**SM 41:4**

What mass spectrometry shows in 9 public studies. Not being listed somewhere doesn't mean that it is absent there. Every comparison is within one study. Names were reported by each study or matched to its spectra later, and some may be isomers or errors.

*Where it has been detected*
- blood plasma (Homo sapiens) — 3 studies
- blood serum (Homo sapiens) — 2 studies
- sciatic nerve (Mus musculus) — 2 studies
- prostate (Homo sapiens) — 1 study
- dorsal root ganglion (Mus musculus) — 1 study
- blood plasma (Mus musculus) — 1 study
- blood plasma (Rattus norvegicus) — 1 study
- supraspinatus muscle (Rattus norvegicus) — 1 study

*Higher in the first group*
- blood plasma of male C57BL/6 mice | high-fat diet vs control diet, at 16 weeks | 1.8-fold (n=10)

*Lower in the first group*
- prostate tissue from prostate cancer patients | prostate cancer vs adjacent benign tissue | 1.6-fold (n=48)